AXL proximity partners in GAS6-stimulated human HEK293 cells by BioID

AXL is a receptor tyrosine kinase activated by the ligand GAS6, and it is linked to invasion and drug resistance in cancer. HEK293 cells, which do not normally express AXL, were made to express an AXL–BirA biotin ligase fusion, so that proteins near the receptor were biotinylated and purified on streptavidin. Cells expressing BirA alone were the background control, and both sets of cells were stimulated with GAS6.

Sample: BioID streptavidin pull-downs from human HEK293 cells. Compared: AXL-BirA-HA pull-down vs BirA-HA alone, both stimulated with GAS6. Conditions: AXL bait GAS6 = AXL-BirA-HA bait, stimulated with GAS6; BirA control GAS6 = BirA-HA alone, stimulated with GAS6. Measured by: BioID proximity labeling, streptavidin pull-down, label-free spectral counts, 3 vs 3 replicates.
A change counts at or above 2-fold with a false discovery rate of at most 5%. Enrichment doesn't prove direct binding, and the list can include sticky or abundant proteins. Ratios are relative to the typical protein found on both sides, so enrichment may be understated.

Of 285 proteins tested, 39 were enriched.

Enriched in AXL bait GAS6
AFDN, Afadin  86-fold, 3/3 agree, q=0.0002
AKAP12, A-kinase anchor protein 12  68-fold, 3/3 agree, q=0.0007
EPS15L1, Epidermal growth factor receptor substrate 15-like 1  32-fold, 3/3 agree, q=0.0005
DST, Dystonin  18-fold, 3/3 agree, q=0.002
COPG2, Coatomer subunit gamma-2  13-fold, 3/3 agree, q=0.02
TAGLN2, Transgelin-2  8.3-fold, 3/3 agree, q=0.02
AHNAK, Neuroblast differentiation-associated protein AHNAK  6.2-fold, 3/3 agree, q=0.003

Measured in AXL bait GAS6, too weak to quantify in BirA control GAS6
AXL, Tyrosine-protein kinase receptor UFO  3/3 replicates
EPB41L2, Band 4.1-like protein 2  3/3 replicates
EPB41, Protein 4.1  3/3 replicates
CD2AP, CD2-associated protein  3/3 replicates
EPB41L3, Band 4.1-like protein 3  3/3 replicates
ERBIN, Erbin  3/3 replicates
RAI14, Ankycorbin  3/3 replicates
SCRIB, Protein scribble homolog  3/3 replicates
GOLGB1, Golgin subfamily B member 1  3/3 replicates
DSG2, Desmoglein-2  3/3 replicates
RAB11FIP1, Rab11 family-interacting protein 1  3/3 replicates
UTRN, Utrophin  3/3 replicates
WWOX, WW domain-containing oxidoreductase  3/3 replicates
TMPO, Lamina-associated polypeptide 2, isoforms beta/gamma  3/3 replicates
RAB11FIP5, Rab11 family-interacting protein 5  3/3 replicates
DLG5, Disks large homolog 5  3/3 replicates
ADD3, Gamma-adducin  3/3 replicates
SNX1, Sorting nexin-1  3/3 replicates
SLC3A2, Amino acid transporter heavy chain SLC3A2  3/3 replicates
CLINT1, Clathrin interactor 1  3/3 replicates
ANK3, Ankyrin-3  3/3 replicates
GAB1, GRB2-associated-binding protein 1  3/3 replicates
CBL, E3 ubiquitin-protein ligase CBL  3/3 replicates
EPHA2, Ephrin type-A receptor 2  3/3 replicates
EXOC3, Exocyst complex component 3  3/3 replicates
INPPL1, Phosphatidylinositol 3,4,5-trisphosphate 5-phosphatase 2  3/3 replicates
SPTAN1, Spectrin alpha chain, non-erythrocytic 1  3/3 replicates
PICALM, Phosphatidylinositol-binding clathrin assembly protein  3/3 replicates
PEAK1, Inactive tyrosine-protein kinase PEAK1  3/3 replicates
ESYT1, Extended synaptotagmin-1  3/3 replicates
CSTPP1, Centriolar satellite-associated tubulin polyglutamylase complex regulator 1  3/3 replicates
ZC3HAV1, Zinc finger CCCH-type antiviral protein 1  3/3 replicates

The receptor's neighbourhood is dominated by cortical scaffolds and junction proteins such as afadin, AKAP12, the band 4.1 proteins, erbin and scribble. It also includes the signalling adaptor GAB1 and the endocytic protein EPS15L1, which fit an activated receptor. The AXL detected here is the overexpressed bait, and proximity labelling does not prove direct binding.